Proximity partners of epsin 1 in uninfected human A549 lung cells, compared with a GFP control (TurboID)

Epsin 1 is an adaptor protein of clathrin-mediated endocytosis, which binds membrane lipids, ubiquitin and other coat components at forming clathrin-coated pits. Human A549 lung adenocarcinoma cells stably expressing epsin 1 or GFP fused to the promiscuous biotin ligase TurboID were serum-starved and then given biotin for 30 minutes at 37°C without virus. Biotin-labelled proteins near each fusion were captured on streptavidin beads, so the GFP fusion shows background labelling and non-specific binding to the beads.

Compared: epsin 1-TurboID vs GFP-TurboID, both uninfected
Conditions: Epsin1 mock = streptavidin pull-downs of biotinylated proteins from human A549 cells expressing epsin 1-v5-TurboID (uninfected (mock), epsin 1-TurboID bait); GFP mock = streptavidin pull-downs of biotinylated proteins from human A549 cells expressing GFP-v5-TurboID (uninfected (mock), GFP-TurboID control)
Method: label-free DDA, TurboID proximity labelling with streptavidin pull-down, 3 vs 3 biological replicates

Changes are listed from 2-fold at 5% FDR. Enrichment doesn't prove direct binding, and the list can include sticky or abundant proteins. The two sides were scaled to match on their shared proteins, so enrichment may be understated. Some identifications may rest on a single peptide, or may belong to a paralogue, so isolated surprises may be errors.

Of 1134 proteins tested, 5 were enriched.

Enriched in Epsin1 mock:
gene	factor	q
EPN1	1800×	0.0002
EPS15L1	96×	0.03
CLINT1	33×	0.006
PICALM	12×	0.006
AGFG1	5.1×	0.03

Epsin 1 tops the list because it is the overexpressed bait itself. The other enriched proteins are known clathrin-pit partners of epsin: EPS15L1, which binds epsin through its EH domains, the related adaptors CLINT1 (epsinR) and PICALM (CALM), and the EH-domain-binding protein AGFG1.